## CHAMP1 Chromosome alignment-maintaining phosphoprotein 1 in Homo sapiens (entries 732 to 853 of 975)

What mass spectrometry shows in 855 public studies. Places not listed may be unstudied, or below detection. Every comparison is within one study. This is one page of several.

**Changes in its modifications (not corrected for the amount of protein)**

- S275 phosphorylation (Q96JM3): vvDD-IL2 vaccinia virus infection vs mock — human PANC-1 pancreatic carcinoma cells — 1.4× higher (n=4)
- S275 phosphorylation (Q96JM3): 4 days vs 0 min of differentiation — human pluripotent stem cells differentiating into cerebral organoids — 1.4× higher (n=4)
- S275 phosphorylation (Q96JM3): 8 days vs 0 min of differentiation — human pluripotent stem cells differentiating into cerebral organoids — 1.4× higher (n=4)
- S282 phosphorylation (Q96JM3): hypoxia and glucose deprivation vs normoxia and glucose-replete — human 5637 bladder cancer cells — 1.9× higher (n=3)
- S282 phosphorylation (Q96JM3): MRTX1257 (24 h) vs DMSO — human NCI-H358 lung cancer cells — 1.5× higher (n=4)
- S282 phosphorylation (Q96JM3): brigatinib (2.5 µM, 24 h) vs untreated — human OVCAR-8 ovarian cancer cells — 1.4× higher (n=3)
- S282 phosphorylation (Q96JM3): 2 µM rosiglitazone vs solvent control — differentiated human SGBS adipocytes at day 12 — 3.1× higher (n=4)
- S282 phosphorylation (Q96JM3): differentiated adipocytes (solvent) vs preadipocytes — differentiated human SGBS adipocytes at day 12 vs human SGBS preadipocytes — 6.5× lower (n=4)
- S282 phosphorylation (Q96JM3): 4 days vs 0 min of differentiation — human pluripotent stem cells differentiating into cerebral organoids — 2.3× higher (n=4)
- S282 phosphorylation (Q96JM3): 8 days vs 0 min of differentiation — human pluripotent stem cells differentiating into cerebral organoids — 2.2× higher (n=4)
- S284 phosphorylation (Q96JM3): MRTX1257 (24 h) vs DMSO — human NCI-H358 lung cancer cells — 1.9× higher (n=4)
- S284 phosphorylation (Q96JM3): vvDD-IL2 vaccinia virus infection vs mock — human PANC-1 pancreatic carcinoma cells — 1.4× lower (n=4)
- S284 phosphorylation (Q96JM3): copanlisib (24 h) vs vehicle control (24 h) — human pancreatic ductal adenocarcinoma cells — 1.7× higher (n=3)
- S284 phosphorylation (Q96JM3): copanlisib plus subasumstat (24 h) vs vehicle control (24 h) — human pancreatic ductal adenocarcinoma cells — 1.5× higher (n=3)
- S284 phosphorylation (Q96JM3): 4 days vs 0 min of differentiation — human pluripotent stem cells differentiating into cerebral organoids — 1.9× higher (n=4)
- S284 phosphorylation (Q96JM3): 8 days vs 0 min of differentiation — human pluripotent stem cells differentiating into cerebral organoids — 2× higher (n=4)
- S286 phosphorylation (Q96JM3): 2 µM rosiglitazone vs solvent control — differentiated human SGBS adipocytes at day 12 — 1.9× higher (n=4)
- S286 phosphorylation (Q96JM3): differentiated adipocytes (solvent) vs preadipocytes — differentiated human SGBS adipocytes at day 12 vs human SGBS preadipocytes — 2.8× lower (n=4)
- S286 phosphorylation (Q96JM3): MRTX1257 (72 h) vs DMSO — human SW837 colorectal cancer cells — 1.4× higher (n=4)
- S286 phosphorylation (Q96JM3): ionizing irradiation vs untreated, RNA-Bee lysis — human U2OS osteosarcoma cells — 2.4× higher (n=3)
- S297 phosphorylation (Q96JM3): hypoxia and glucose deprivation vs normoxia and glucose-replete — human 5637 bladder cancer cells — 2.4× lower (n=3)
- S297 phosphorylation (Q96JM3): HBSS starvation (1 h) vs fed DMEM — human A549 cells — 1.6× lower (n=6)
- S297 phosphorylation (Q96JM3): Salmonella infection (30 min) vs uninfected — human HCT116 cells — 1.9× lower (n=3)
- S297 phosphorylation (Q96JM3): activation for 6 h vs unstimulated — human Jurkat T cells — 1.8× higher (n=3)
- S297 phosphorylation (Q96JM3): overnight delay vs direct processing, both snap-frozen — mononuclear cells from acute myeloid leukemia patient blood, snap-frozen — 3.8× lower (n=2)
- S297 phosphorylation (Q96JM3): MRTX1257 (24 h) vs DMSO — human MIA PaCa-2 pancreatic cancer cells — 1.7× lower (n=4)
- S297 phosphorylation (Q96JM3): cisplatin for 24 h vs untreated, V5 control cells — human OVCAR5 ovarian cancer cells — 1.7× lower (n=4)
- S297 phosphorylation (Q96JM3): vvDD-IL2 vaccinia virus infection vs mock — human PANC-1 pancreatic carcinoma cells — 1.5× lower (n=4)
- S297 phosphorylation (Q96JM3): okadaic acid vs untreated — human retinal pigment epithelial cells — 1.7× lower (n=3)
- S297 phosphorylation (Q96JM3): kinase-dead DYRK1A(K188R)-SFB vs wild-type DYRK1A-SFB overexpression — human RPE-1 retinal pigment epithelial cells — 1.3× lower (n=4)
- S297 phosphorylation (Q96JM3): MRTX1257 (24 h) vs DMSO — human SW837 colorectal cancer cells — 1.3× lower (n=4)
- S308 phosphorylation (Q96JM3): 10% serum (10 min) vs untreated — human cardiac myocytes (HCM) in culture — 1.6× higher (n=4)
- S308 phosphorylation (Q96JM3): activation for 6 h vs unstimulated — human Jurkat T cells — 2.4× higher (n=3)
- S308 phosphorylation (Q96JM3): 10% serum (10 min) vs untreated — human ML-1 cells — 1.6× higher (n=4)
- S308 phosphorylation (Q96JM3): SCF (8 min) vs untreated — human skin-derived mast cells cultured from skin — 2.3× higher (n=3)
- S308 phosphorylation (Q96JM3): SCF (30 min) vs untreated — human skin-derived mast cells cultured from skin — 2.1× higher (n=3)
- S308 phosphorylation (Q96JM3): SCF (8 min) vs untreated — human skin-derived mast cells cultured from foreskin tissue — 2.3× higher (n=3)
- S308 phosphorylation (Q96JM3): SCF (30 min) vs untreated — human skin-derived mast cells cultured from foreskin tissue — 2.1× higher (n=3)
- S308 phosphorylation (Q96JM3): 4 days vs 0 min of differentiation — human pluripotent stem cells differentiating into cerebral organoids — 1.9× higher (n=4)
- S308 phosphorylation (Q96JM3): 8 days vs 0 min of differentiation — human pluripotent stem cells differentiating into cerebral organoids — 1.5× higher (n=4)
- S308 phosphorylation (Q96JM3): LB-100 (4 µM, 12 h) vs untreated — human SW-480 colorectal adenocarcinoma cells — 6.1× lower (n=4)
- S319 phosphorylation (Q96JM3): 10% serum (10 min) vs untreated — human cardiac myocytes (HCM) in culture — 1.6× higher (n=4)
- S319 phosphorylation (Q96JM3): activation for 6 h vs unstimulated — human Jurkat T cells — 2.3× higher (n=3)
- S319 phosphorylation (Q96JM3): 10% serum (10 min) vs untreated — human ML-1 cells — 1.6× higher (n=4)
- S319 phosphorylation (Q96JM3): SCF (8 min) vs untreated — human skin-derived mast cells cultured from skin — 3.1× higher (n=3)
- S319 phosphorylation (Q96JM3): SCF (30 min) vs untreated — human skin-derived mast cells cultured from skin — 2.6× higher (n=3)
- S319 phosphorylation (Q96JM3): SCF (8 min) vs untreated — human skin-derived mast cells cultured from foreskin tissue — 3.1× higher (n=3)
- S319 phosphorylation (Q96JM3): SCF (30 min) vs untreated — human skin-derived mast cells cultured from foreskin tissue — 2.6× higher (n=3)
- S319 phosphorylation (Q96JM3): LB-100 (4 µM, 12 h) vs untreated — human SW-480 colorectal adenocarcinoma cells — quantified only in untreated (n=4)
- S344 phosphorylation (Q96JM3): hypoxia and glucose deprivation vs normoxia and glucose-replete — human 5637 bladder cancer cells — 2× lower (n=3)
- S344 phosphorylation (Q96JM3): MRTX1257 (24 h) vs DMSO — human MIA PaCa-2 pancreatic cancer cells — 1.5× lower (n=4)
- S344 phosphorylation (Q96JM3): cisplatin for 24 h vs untreated, V5-CT45 cells — human OVCAR5 ovarian cancer cells — quantified only in CT45 untreated (n=4)
- S344 phosphorylation (Q96JM3): SCF (30 min) vs untreated — human skin-derived mast cells cultured from skin — 3.4× higher (n=3)
- S344 phosphorylation (Q96JM3): SCF (30 min) vs untreated — human skin-derived mast cells cultured from foreskin tissue — 3.4× higher (n=3)
- S355 phosphorylation (Q96JM3): hypoxia and glucose deprivation vs normoxia and glucose-replete — human 5637 bladder cancer cells — 3× lower (n=3)
- S355 phosphorylation (Q96JM3): 10% serum (10 min) vs untreated — human cardiac myocytes (HCM) in culture — 1.8× higher (n=4)
- S355 phosphorylation (Q96JM3): MRTX1257 (24 h) vs DMSO — human MIA PaCa-2 pancreatic cancer cells — 1.3× lower (n=4)
- S355 phosphorylation (Q96JM3): 10% serum (10 min) vs untreated — human ML-1 cells — 1.7× higher (n=4)
- S376 phosphorylation (Q96JM3): 10% serum (10 min) vs untreated — human cardiac myocytes (HCM) in culture — 2.4× higher (n=4)
- S376 phosphorylation (Q96JM3): 10% serum (10 min) vs untreated — human DLD-1 cells — 1.7× higher (n=4)
- S376 phosphorylation (Q96JM3): MRTX1257 (24 h) vs DMSO — human NCI-H358 lung cancer cells — 1.6× lower (n=4)
- S376 phosphorylation (Q96JM3): DYRK1B-SFB overexpression (doxycycline, 36 h) vs DYRK1B control line — human RPE1 epithelial cells — 1.6× higher (n=2)
- S376 phosphorylation (Q96JM3): DYRK1A(WT)-SFB overexpression vs parental — human RPE-1 retinal pigment epithelial cells — 2× higher (n=4)
- S376 phosphorylation (Q96JM3): kinase-dead DYRK1A(K188R)-SFB vs wild-type DYRK1A-SFB overexpression — human RPE-1 retinal pigment epithelial cells — 1.9× lower (n=4)
- S376 phosphorylation (Q96JM3): SCF (30 min) vs untreated — human skin-derived mast cells cultured from skin — quantified only in SCF 30 min (n=3)
- S376 phosphorylation (Q96JM3): SCF (30 min) vs untreated — human skin-derived mast cells cultured from foreskin tissue — quantified only in SCF 30 min (n=3)
- S382 phosphorylation (Q96JM3): cisplatin for 24 h vs untreated, V5-CT45 cells — human OVCAR5 ovarian cancer cells — 2.1× higher (n=4)
- S382 phosphorylation (Q96JM3): okadaic acid vs untreated — human retinal pigment epithelial cells — 1.5× lower (n=3)
- S382 phosphorylation (Q96JM3): DYRK1A(WT)-SFB overexpression vs parental — human RPE-1 retinal pigment epithelial cells — 1.7× higher (n=4)
- S382 phosphorylation (Q96JM3): kinase-dead DYRK1A(K188R)-SFB vs wild-type DYRK1A-SFB overexpression — human RPE-1 retinal pigment epithelial cells — 1.9× lower (n=4)
- S382 phosphorylation (Q96JM3): SCF (8 min) vs untreated — human skin-derived mast cells cultured from skin — 3.9× higher (n=3)
- S382 phosphorylation (Q96JM3): SCF (30 min) vs untreated — human skin-derived mast cells cultured from skin — 6.1× higher (n=3)
- S382 phosphorylation (Q96JM3): SCF (8 min) vs untreated — human skin-derived mast cells cultured from foreskin tissue — 3.9× higher (n=3)
- S382 phosphorylation (Q96JM3): SCF (30 min) vs untreated — human skin-derived mast cells cultured from foreskin tissue — 6.1× higher (n=3)
- S386 phosphorylation (Q96JM3): HBSS starvation (1 h) vs fed DMEM — human A549 cells — 3.3× lower (n=6)
- S386 phosphorylation (Q96JM3): MRTX1257 (24 h) vs DMSO — human NCI-H358 lung cancer cells — 2.5× lower (n=4)
- S386 phosphorylation (Q96JM3): cisplatin for 24 h vs untreated, V5-CT45 cells — human OVCAR5 ovarian cancer cells — 2.4× higher (n=4)
- S386 phosphorylation (Q96JM3): DYRK1A(WT)-SFB overexpression vs parental — human RPE-1 retinal pigment epithelial cells — 1.3× higher (n=4)
- S386 phosphorylation (Q96JM3): SCF (8 min) vs untreated — human skin-derived mast cells cultured from skin — 2.6× higher (n=3)
- S386 phosphorylation (Q96JM3): SCF (30 min) vs untreated — human skin-derived mast cells cultured from skin — 3.1× higher (n=3)
- S386 phosphorylation (Q96JM3): SCF (8 min) vs untreated — human skin-derived mast cells cultured from foreskin tissue — 2.6× higher (n=3)
- S386 phosphorylation (Q96JM3): SCF (30 min) vs untreated — human skin-derived mast cells cultured from foreskin tissue — 3.1× higher (n=3)
- S386 phosphorylation (Q96JM3): 4 days vs 0 min of differentiation — human pluripotent stem cells differentiating into cerebral organoids — 1.4× lower (n=4)
- S386 phosphorylation (Q96JM3): 8 days vs 0 min of differentiation — human pluripotent stem cells differentiating into cerebral organoids — 1.7× lower (n=4)
- S386 phosphorylation (Q96JM3): LB-100 (4 µM, 12 h) vs untreated — human SW-480 colorectal adenocarcinoma cells — 1.6× lower (n=4)
- S405 phosphorylation (Q96JM3): hypoxia and glucose deprivation vs normoxia and glucose-replete — human 5637 bladder cancer cells — 2.7× lower (n=3)
- S405 phosphorylation (Q96JM3): MRTX1257 (24 h) vs DMSO — human NCI-H358 lung cancer cells — 1.7× lower (n=4)
- S405 phosphorylation (Q96JM3): MRTX1257 (72 h) vs DMSO — human NCI-H358 lung cancer cells — 1.3× higher (n=4)
- S405 phosphorylation (Q96JM3): activation for 6 h vs unstimulated — human Jurkat T cells — 1.6× higher (n=3)
- S405 phosphorylation (Q96JM3): MRTX1257 (24 h) vs DMSO — human MIA PaCa-2 pancreatic cancer cells — 1.6× lower (n=4)
- S405 phosphorylation (Q96JM3): cisplatin for 24 h vs untreated, V5-CT45 cells — human OVCAR5 ovarian cancer cells — 3.1× lower (n=4)
- S405 phosphorylation (Q96JM3): kinase-dead DYRK1A(K188R)-SFB vs wild-type DYRK1A-SFB overexpression — human RPE-1 retinal pigment epithelial cells — 1.4× lower (n=4)
- S405 phosphorylation (Q96JM3): SCF (30 min) vs untreated — human skin-derived mast cells cultured from skin — 2× higher (n=3)
- S405 phosphorylation (Q96JM3): SCF (30 min) vs untreated — human skin-derived mast cells cultured from foreskin tissue — 2× higher (n=3)
- S405 phosphorylation (Q96JM3): 8 days vs 0 min of differentiation — human pluripotent stem cells differentiating into cerebral organoids — 1.3× lower (n=4)
- S405 phosphorylation (Q96JM3): LB-100 (4 µM, 12 h) vs untreated — human SW-480 colorectal adenocarcinoma cells — 1.6× lower (n=4)
- S405 phosphorylation (Q96JM3): MRTX1257 (24 h) vs DMSO — human SW837 colorectal cancer cells — 1.8× lower (n=4)
- S416 phosphorylation (Q96JM3): hypoxia and glucose deprivation vs normoxia and glucose-replete — human 5637 bladder cancer cells — 1.8× lower (n=3)
- S416 phosphorylation (Q96JM3): MRTX1257 (24 h) vs DMSO — human NCI-H358 lung cancer cells — 1.7× lower (n=4)
- S416 phosphorylation (Q96JM3): activation for 18 h vs unstimulated — human Jurkat T cells — 2.4× higher (n=3)
- S416 phosphorylation (Q96JM3): MRTX1257 (24 h) vs DMSO — human MIA PaCa-2 pancreatic cancer cells — 1.7× lower (n=4)
- S416 phosphorylation (Q96JM3): cisplatin for 24 h vs untreated, V5 control cells — human OVCAR5 ovarian cancer cells — 2.2× lower (n=4)
- S416 phosphorylation (Q96JM3): cisplatin for 24 h vs untreated, V5-CT45 cells — human OVCAR5 ovarian cancer cells — 2.4× lower (n=4)
- S416 phosphorylation (Q96JM3): kinase-dead DYRK1A(K188R)-SFB vs wild-type DYRK1A-SFB overexpression — human RPE-1 retinal pigment epithelial cells — 1.4× lower (n=4)
- S416 phosphorylation (Q96JM3): SCF (30 min) vs untreated — human skin-derived mast cells cultured from skin — 2.3× higher (n=3)
- S416 phosphorylation (Q96JM3): SCF (30 min) vs untreated — human skin-derived mast cells cultured from foreskin tissue — 2.3× higher (n=3)
- S416 phosphorylation (Q96JM3): LB-100 (4 µM, 12 h) vs untreated — human SW-480 colorectal adenocarcinoma cells — 1.5× lower (n=4)
- S416 phosphorylation (Q96JM3): MRTX1257 (24 h) vs DMSO — human SW837 colorectal cancer cells — 1.4× lower (n=4)
- S427 phosphorylation (Q96JM3): hypoxia and glucose deprivation vs normoxia and glucose-replete — human 5637 bladder cancer cells — 1.5× lower (n=3)
- S427 phosphorylation (Q96JM3): activation for 6 h vs unstimulated — human Jurkat T cells — 2.1× higher (n=3)
- S427 phosphorylation (Q96JM3): FGF4 (1 h) vs untreated — human MCF-7 breast cancer cells — 1.6× higher (n=3)
- S427 phosphorylation (Q96JM3): MRTX1257 (24 h) vs DMSO — human MIA PaCa-2 pancreatic cancer cells — 1.4× higher (n=4)
- S427 phosphorylation (Q96JM3): vvDD-IL2 vaccinia virus infection vs mock — human PANC-1 pancreatic carcinoma cells — 1.4× higher (n=4)
- S427 phosphorylation (Q96JM3): okadaic acid vs untreated — human retinal pigment epithelial cells — 1.3× lower (n=3)
- S427 phosphorylation (Q96JM3): DYRK1B-SFB overexpression (doxycycline, 36 h) vs DYRK1B control line — human RPE1 epithelial cells — 2.1× lower (n=2)
- S427 phosphorylation (Q96JM3): SCF (8 min) vs untreated — human skin-derived mast cells cultured from skin — 1.7× higher (n=3)
- S427 phosphorylation (Q96JM3): SCF (30 min) vs untreated — human skin-derived mast cells cultured from skin — 2.3× higher (n=3)
- S427 phosphorylation (Q96JM3): SCF (8 min) vs untreated — human skin-derived mast cells cultured from foreskin tissue — 1.7× higher (n=3)
- S427 phosphorylation (Q96JM3): SCF (30 min) vs untreated — human skin-derived mast cells cultured from foreskin tissue — 2.3× higher (n=3)
- S427 phosphorylation (Q96JM3): 4 days vs 0 min of differentiation — human pluripotent stem cells differentiating into cerebral organoids — 1.8× higher (n=4)
- S427 phosphorylation (Q96JM3): 8 days vs 0 min of differentiation — human pluripotent stem cells differentiating into cerebral organoids — 1.6× higher (n=4)
- S427 phosphorylation (Q96JM3): LB-100 (4 µM, 12 h) vs untreated — human SW-480 colorectal adenocarcinoma cells — 1.6× lower (n=4)